Title: SFXN1 Sidoreflexin in Chlorocebus sabaeus

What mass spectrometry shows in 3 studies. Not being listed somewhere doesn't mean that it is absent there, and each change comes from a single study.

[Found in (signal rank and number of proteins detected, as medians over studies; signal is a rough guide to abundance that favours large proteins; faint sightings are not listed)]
- Vero E6 cells (Chlorocebus sabaeus with Severe acute respiratory syndrome coronavirus 2)  rank 2000 of 5300 (2 studies, 810 to 3300)
- COS-7 cells  rank 2700 of 7900 (1 study)
- Vero E6 cells  rank 3500 of 6100 (1 study)